# Phospholipase C A (plcA), Mycobacterium tuberculosis

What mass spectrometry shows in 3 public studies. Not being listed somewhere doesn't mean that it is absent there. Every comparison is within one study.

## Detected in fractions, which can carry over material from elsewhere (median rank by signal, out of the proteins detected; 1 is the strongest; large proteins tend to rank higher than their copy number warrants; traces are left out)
- cultured cells, culture medium | rank 220 of 730 (1 study)

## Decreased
- Mycobacterium tuberculosis H37Ra cells grown in 7H9 medium with OADC; corramycin (0.125x MIC, 5 d) vs DMSO: 1.5-fold (n=4)
- cell lysate of Mycobacterium tuberculosis clinical isolate S169 cultures; acid stress pH 4.5 vs pH 6.5: 1.8-fold (n=3)